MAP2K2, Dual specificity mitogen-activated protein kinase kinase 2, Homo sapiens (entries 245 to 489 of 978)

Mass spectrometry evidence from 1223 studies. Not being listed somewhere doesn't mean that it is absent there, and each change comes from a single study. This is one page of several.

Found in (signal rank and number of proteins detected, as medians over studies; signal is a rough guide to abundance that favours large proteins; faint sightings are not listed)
LNCaP-abl cells | rank 780 of 1900 (1 study)
glioblastoma tumor | rank 1000 of 3100 (1 study)
CD8+ T cell clones | rank 960 of 2800 (1 study)
A549-hACE2 cells | rank 1500 of 6700 (1 study)
Hep3B2.1-7 cells | rank 1500 of 6600 (1 study)
HFF-1 cells | rank 1200 of 4700 (4 studies, 700 to 1700)
kidney tubulointerstitium | rank 1500 of 6800 (1 study)
SNU-C5 cells (Homo sapiens with Escherichia coli) | rank 1700 of 9100 (1 study)
H1688 cells | rank 840 of 2200 (1 study)
patient-derived tumoroids | rank 1500 of 6600 (1 study)
MOLM-13 cells | rank 1400 of 5800 (3 studies, 1000 to 2100)
red blood cells | rank 530 of 840 (3 studies, 420 to 530)
MOLT-4 cells | rank 1400 of 5600 (2 studies, 1300 to 1400)
hepatocyte-like cells | rank 1000 of 3300 (1 study)
alveolar type 2 epithelial cells | rank 930 of 2600 (1 study)
retina | rank 1200 of 4100 (2 studies, 810 to 1500)
LNCaP cells | rank 1400 of 6000 (7 studies, 1000 to 2400)
myoblasts | rank 950 of 2700 (2 studies, 550 to 1300)
A549-hACE2 cells (Homo sapiens with Severe acute respiratory syndrome coronavirus 2) | rank 1500 of 6700 (1 study)
intervertebral disc | rank 690 of 1400 (1 study)
OCI-AML5 cells | rank 1400 of 5900 (1 study)
Hs 766T cells | rank 970 of 2700 (1 study)
THP-1 cells (Homo sapiens with Semliki Forest virus) | rank 1300 of 4900 (1 study)
OE19 cells | rank 1100 of 3200 (1 study)
Purkinje cells | rank 1100 of 3400 (1 study)
foreskin fibroblasts | rank 1000 of 3000 (3 studies, 640 to 1900)
Patu-T cells | rank 980 of 2800 (1 study)
PC-3 cells | rank 1400 of 5200 (9 studies, middle half 870 to 1600)
rectal cancer | rank 1200 of 4000 (1 study)
stem cell-derived islets | rank 1300 of 4700 (1 study)
A-498 cells | rank 1400 of 5300 (2 studies, 1100 to 1700)
colorectal cancer organoids | rank 1500 of 6200 (3 studies, 1400 to 2100)
143B cells | rank 1300 of 4500 (1 study)
bone marrow stromal stem cells | rank 1100 of 3700 (1 study)
Ramos cells | rank 1500 of 6600 (3 studies, 1000 to 1900)
iPSC-derived cardiac cells | rank 1600 of 6800 (1 study)
monocyte-derived macrophages | rank 1300 of 5000 (8 studies, middle half 1100 to 1600)
K029A cells | rank 1600 of 6600 (1 study)
BE(2)-C cells | rank 1400 of 5400 (2 studies, 1300 to 1500)
U937 cells | rank 1400 of 5400 (6 studies, 1000 to 1900)
U-87 MG cells | rank 1400 of 5200 (4 studies, 740 to 1800)
MCF10A cells | rank 1400 of 5600 (7 studies, 900 to 3600)
A549 cells | rank 1500 of 6300 (26 studies, middle half 1300 to 1800)
left ventricle myocardium | rank 990 of 2700 (1 study)
HaCaT cells | rank 1300 of 4900 (6 studies, 940 to 2000)
OMM2.3 cells | rank 1100 of 3300 (1 study)
293T cells | rank 1400 of 5400 (2 studies, 910 to 1900)
OCI-AML3 cells | rank 1300 of 4300 (3 studies, 1000 to 1600)
THP-1 macrophages (Homo sapiens with Vaccinia virus) | rank 1600 of 7200 (1 study)
A673 cells | rank 1500 of 5900 (2 studies, 1100 to 1800)
A431 cells | rank 1500 of 6200 (4 studies, 870 to 2500)
RC-K8 cells | rank 1700 of 7800 (1 study)
dermal lymphatic endothelial cells | rank 1300 of 4600 (1 study)
subcutaneous adipose tissue | rank 1300 of 4800 (2 studies, 1200 to 1500)
BxPC-3 cells | rank 1100 of 3300 (3 studies, 600 to 1100)
cardiac fibroblasts | rank 1100 of 3200 (2 studies, 870 to 1300)
bone marrow mesenchymal progenitor cells | rank 1200 of 3500 (1 study)
SD-1 cells | rank 1500 of 5700 (1 study)
hippocampus | rank 1300 of 4200 (3 studies, 1200 to 1900)
LGG275 astrocytoma cells | rank 1400 of 5300 (1 study)
SNU-C5 cells | rank 1800 of 8000 (1 study)
KG-1 cells | rank 1500 of 6000 (1 study)
meibomian gland carcinoma cells | rank 1200 of 3800 (1 study)
SiHa cells (Homo sapiens with Human papillomavirus type 16) | rank 1200 of 3900 (1 study)
MCF-7 cells | rank 1400 of 4700 (29 studies, middle half 940 to 1600)
BEAS-2B cells | rank 1400 of 5100 (2 studies, 1300 to 1500)
prefrontal cortex | rank 1400 of 5000 (2 studies, 1000 to 1800)
OCI-AML2 cells | rank 1400 of 5200 (2 studies, 1100 to 1800)
head and neck squamous cell carcinoma tumor | rank 1900 of 9200 (1 study)
SUIT-2.028 cells | rank 830 of 1700 (1 study)
Panc-1 cells | rank 1500 of 5900 (7 studies, 1000 to 2500)
intestinal organoid monolayers (Homo sapiens with microbial community) | rank 1600 of 6300 (1 study)
left atrium | rank 1500 of 5300 (1 study)
HEK293 cells | rank 1500 of 5900 (44 studies, middle half 1200 to 2200)
cerebral cortex | rank 1500 of 5500 (5 studies, 1300 to 2000)
PL-21 cells | rank 1500 of 5700 (1 study)
BT-20 cells | rank 1600 of 6000 (2 studies, 680 to 2400)
ML-2 cells | rank 1500 of 5800 (1 study)
Hs 578T cells | rank 1500 of 5600 (2 studies, 650 to 2400)
cytotrophoblast progenitor cells | rank 1100 of 2900 (1 study)
SKM-1 cells | rank 1600 of 6000 (1 study)
NCH82 cells | rank 1000 of 2600 (1 study)
H1975 cells | rank 1100 of 3000 (1 study)
iPSC-derived microglia | rank 1600 of 6500 (3 studies, 1400 to 2500)
coronary artery smooth muscle cells | rank 1200 of 3600 (2 studies, 1100 to 1300)
ChiPS4 cells | rank 1300 of 3900 (1 study)
NCI-H292 cells | rank 1600 of 6000 (1 study)
Huh-7 Lunet cells | rank 1100 of 2700 (1 study)
LPS141 cells | rank 1700 of 6600 (1 study)
melanoma tumor | rank 1100 of 2700 (1 study)
HAP1 cells | rank 1700 of 7100 (9 studies, middle half 1500 to 2200)
skin fibroblasts | rank 1300 of 4100 (9 studies, middle half 860 to 1400)
heart | rank 1300 of 4200 (3 studies, 1000 to 2000)
DLD-1 cells | rank 1300 of 4200 (8 studies, middle half 1200 to 1900)
U1 cells (Homo sapiens with Human immunodeficiency virus 1) | rank 1600 of 6400 (1 study)
iPSC-derived midbrain dopaminergic neurons | rank 1700 of 6800 (2 studies, 1400 to 1900)
umbilical vein endothelial cells | rank 1500 of 5600 (4 studies, 810 to 2900)
bone marrow mesenchymal stem cells | rank 1300 of 4000 (3 studies, 890 to 2700)
CD34+ hematopoietic stem/progenitor cells | rank 1700 of 7000 (1 study)
A549-ACE2 cells | rank 1600 of 5700 (3 studies, 810 to 2400)
leukemic stem/progenitor cells | rank 1800 of 7800 (1 study)
RS4;11 cells | rank 1600 of 5800 (1 study)
placenta barrier model | rank 1700 of 7000 (1 study)
platelets | rank 1200 of 3300 (6 studies, 740 to 1800)
A549 cells (Homo sapiens with Human adenovirus C serotype 5) | rank 1600 of 5600 (1 study)
SK-N-SH cells (Homo sapiens with Japanese encephalitis virus) | rank 1200 of 3200 (1 study)
MCF7 and T47D cells | rank 1800 of 7400 (1 study)
adipose-derived stem cells | rank 1200 of 3100 (1 study)
A549-ACE2 cells (Homo sapiens with Severe acute respiratory syndrome coronavirus 2) | rank 1600 of 5700 (3 studies, 880 to 2100)
RD cells | rank 1800 of 7700 (2 studies, 1500 to 2200)
OCI cells | rank 1100 of 2900 (1 study)
melanoma | rank 1800 of 7300 (3 studies, 1800 to 1900)
skeletal muscle | rank 1100 of 2800 (10 studies, middle half 960 to 1500)
A549 cells (Homo sapiens with Influenza A virus) | rank 1800 of 7100 (4 studies, 810 to 3900)
HPAF-II cells | rank 1100 of 2700 (3 studies, 800 to 2600)
HCT116 cells | rank 1500 of 5100 (32 studies, middle half 1100 to 2100)
temporal cortex | rank 1500 of 4800 (2 studies, 1400 to 1600)
SK-N-SH cells (Homo sapiens with West Nile virus) | rank 1200 of 3200 (1 study)
patient-derived glioblastoma cells | rank 1400 of 4100 (1 study)
frontal cortex | rank 1300 of 3900 (4 studies, 670 to 2500)
esophageal epithelium | rank 1100 of 2500 (1 study)
LS180 cells | rank 2200 of 11000 (1 study)
MNT-1 cells | rank 1600 of 5800 (2 studies, 1000 to 2300)
skin-derived mast cells | rank 1400 of 4100 (1 study)
induced regulatory T cells | rank 1300 of 3500 (1 study)
OMM2.5 cells | rank 1300 of 3400 (1 study)
activated CD4+ T cells | rank 1300 of 3400 (1 study)
liver spheroids | rank 1700 of 5900 (1 study)
293T cells (Homo sapiens with Severe acute respiratory syndrome coronavirus 2) | rank 1900 of 7600 (1 study)
HEK293T cells (Homo sapiens with Severe acute respiratory syndrome coronavirus 2) | rank 1600 of 5200 (1 study)
SK-N-BE(2)-C cells | rank 1500 of 4700 (1 study)
RT-112 cells | rank 1100 of 2600 (1 study)
mobilized peripheral blood CD34+ cells | rank 2000 of 8300 (1 study)
PLB-985 cells | rank 1700 of 5900 (1 study)
nasal mucosa | rank 1400 of 4000 (1 study)
THP-1 cells | rank 1500 of 5000 (16 studies, middle half 1200 to 2000)
small airway | rank 1100 of 2600 (1 study)
Expi293F cells | rank 1300 of 3400 (1 study)
SaOS-2 cells | rank 1600 of 5400 (2 studies, 1400 to 1800)
AC16 cells | rank 1800 of 6500 (2 studies, 1200 to 2300)
HUVEC | rank 1800 of 6300 (6 studies, 830 to 2800)
osteoblasts | rank 1900 of 7100 (1 study)
ovarian tumor | rank 1900 of 7300 (3 studies, 1500 to 2100)
Hs68 cells | rank 750 of 1200 (1 study)
right ventricle myocardium | rank 1100 of 2600 (1 study)
peripheral blood leukocytes | rank 1400 of 4100 (1 study)
pancreatic stellate cells | rank 1400 of 4200 (1 study)
Tig120 fibroblasts | rank 1300 of 3500 (1 study)
1BR3-hTERT cells | rank 1900 of 7400 (1 study)
CFPAC-1 cells | rank 1100 of 2300 (1 study)
pancreatic tumor epithelium | rank 1300 of 3200 (1 study)
endometrial stromal cells | rank 800 of 1300 (1 study)
stem cell-derived cerebral organoids | rank 1700 of 5600 (1 study)
ERα-CALUX cells | rank 1500 of 4700 (1 study)
glioblastoma cells | rank 1900 of 6800 (4 studies, 1000 to 2900)
T47D cells | rank 1600 of 5200 (6 studies, 920 to 2800)
SCC13 cells | rank 1500 of 4400 (1 study)
kidney tubules | rank 1600 of 5000 (1 study)
HPAC cells | rank 1500 of 4300 (2 studies, 1100 to 1900)
gastric cancer cell lines | rank 2000 of 7500 (1 study)
ocular surface | rank 910 of 1600 (1 study)
UT-7 cells | rank 1700 of 5900 (1 study)
SW620 cells | rank 1900 of 6700 (4 studies, 790 to 2600)
pancreas | rank 1500 of 4400 (4 studies, 1200 to 3700)
MKN45 cells | rank 1100 of 2400 (1 study)
colon | rank 1500 of 4400 (6 studies, 510 to 2300)
blood platelets | rank 1200 of 2600 (4 studies, 600 to 1200)
prostate tumor orthograft (Homo sapiens with Mus musculus) | rank 1200 of 3000 (1 study)
AGS cells | rank 1700 of 5300 (3 studies, 1600 to 2200)
CA1 region of hippocampus | rank 1700 of 5300 (1 study)
colon organoids | rank 1300 of 3300 (3 studies, 950 to 2500)
Kasumi-1 cells | rank 1500 of 4500 (3 studies, 1500 to 1700)
oral squamous cell carcinoma | rank 1500 of 4600 (1 study)
lung | rank 1600 of 4700 (5 studies, 1400 to 2700)
HT-29 cells | rank 1900 of 7100 (6 studies, 1400 to 2500)
keratinocytes | rank 1500 of 4100 (6 studies, 1100 to 1800)
H4 cells | rank 1700 of 5100 (1 study)
451Lu cells | rank 1500 of 4000 (1 study)
brainstem | rank 1500 of 4000 (1 study)
HL-60 cells | rank 1800 of 5700 (3 studies, 1000 to 1800)
T-ALL cells | rank 2000 of 7500 (1 study)
HFE145 cells | rank 1100 of 2400 (1 study)
HMEC-1 cells | rank 1300 of 3300 (1 study)
SW480 cells | rank 1900 of 6700 (8 studies, middle half 1300 to 2400)
diffuse intrinsic pontine glioma cells | rank 1200 of 2600 (1 study)
Ishikawa cells | rank 1700 of 5400 (2 studies, 1600 to 1800)
soleus muscle | rank 1600 of 4700 (2 studies, 1100 to 2100)
placental villi (Homo sapiens with Zika virus) | rank 1300 of 3200 (1 study)
hepatic stellate cells | rank 1900 of 6400 (1 study)
induced neurons | rank 1900 of 6700 (4 studies, 690 to 3300)
HT-1080 cells | rank 1700 of 5000 (5 studies, 770 to 3200)
SK-N-SH cells | rank 1400 of 3300 (1 study)
iPSC-derived podocytes | rank 1400 of 3400 (1 study)
medulloblastoma tumor | rank 2100 of 8300 (1 study)
ME-1 cells | rank 1800 of 5800 (1 study)
vertebra | rank 1800 of 5700 (1 study)
imBMEP-A cells | rank 1400 of 3500 (1 study)
AC16 cells (Homo sapiens with Severe acute respiratory syndrome coronavirus 2) | rank 1600 of 4400 (1 study)
RPMI-8226 cells | rank 1900 of 6200 (2 studies, 1800 to 1900)
HepG2 cells | rank 1900 of 6200 (19 studies, middle half 1200 to 2200)
skull | rank 1700 of 5100 (1 study)
N/TERT keratinocytes | rank 1600 of 4700 (1 study)
iPSC-derived astrocytes | rank 2000 of 6800 (3 studies, 1500 to 3300)
sputum | rank 1200 of 2600 (1 study)
pheochromocytoma cells | rank 1400 of 3600 (1 study)
QH cells | rank 1400 of 3500 (1 study)
NCI-H23 cells | rank 1800 of 5400 (2 studies, 950 to 2600)
MCF7-TR cells | rank 1300 of 3100 (1 study)
iPSC-derived cardiomyocytes | rank 1900 of 6100 (6 studies, 1400 to 3100)
liver sinusoidal endothelial cells | rank 2000 of 6800 (1 study)
aortic smooth muscle cells | rank 1700 of 5300 (1 study)
Flp-In 293 cells | rank 2100 of 7700 (1 study)
breast tumor | rank 1600 of 4500 (4 studies, 870 to 2200)
SET-2 cells | rank 1800 of 5900 (1 study)
skeletal muscle myotubes | rank 1400 of 3400 (2 studies, 1300 to 1500)
primary hepatocytes | rank 1800 of 5400 (2 studies, 1500 to 2000)
thymus | rank 1300 of 3100 (1 study)
PSN1 cells | rank 2300 of 8900 (1 study)
iPSC-derived neurons | rank 2000 of 6600 (5 studies, 1500 to 4400)
DKFZ-BT40 cells | rank 1800 of 5600 (1 study)
KMS-34 cells | rank 1700 of 4700 (1 study)
Huh7 xenograft tumor (Homo sapiens with Mus musculus) | rank 1600 of 4400 (1 study)
dermal fibroblasts | rank 1800 of 5300 (10 studies, middle half 1500 to 2000)
prostate cancer organoids | rank 2100 of 7100 (1 study)
exocrine pancreas parenchyma | rank 1900 of 5900 (1 study)
HaCaT cells (Homo sapiens with Human alphaherpesvirus 1) | rank 1900 of 5800 (1 study)
HEK293A cells | rank 1600 of 4400 (1 study)
umbilical cord blood | rank 1100 of 2200 (1 study)
T cells | rank 1400 of 3500 (6 studies, 1100 to 2800)
cultured adipocytes | rank 1900 of 6000 (1 study)
HepAD38 cells | rank 1600 of 4400 (1 study)
QBI-293 cells | rank 2100 of 7000 (1 study)
KGN cells | rank 1600 of 4100 (3 studies, 1500 to 1700)
H1792 cells | rank 1300 of 2900 (1 study)
colon goblet cells | rank 2000 of 6800 (1 study)
vertebra bone marrow | rank 1800 of 5400 (1 study)
induced hepatocytes | rank 1900 of 5900 (1 study)
colorectal tumor | rank 1600 of 4000 (5 studies, 200 to 4200)
blood outgrowth endothelial cells | rank 2300 of 8300 (1 study)
U2OS cells | rank 1800 of 5200 (18 studies, middle half 1500 to 2300)
cancer-associated fibroblasts | rank 2000 of 6700 (2 studies, 1500 to 2500)
SK-MEL-2 cells | rank 2000 of 6600 (1 study)
kidney cortex | rank 2000 of 6200 (1 study)
DU145 cells | rank 2000 of 6200 (2 studies, 1000 to 2900)
pancreatic tumor stroma | rank 1100 of 1900 (1 study)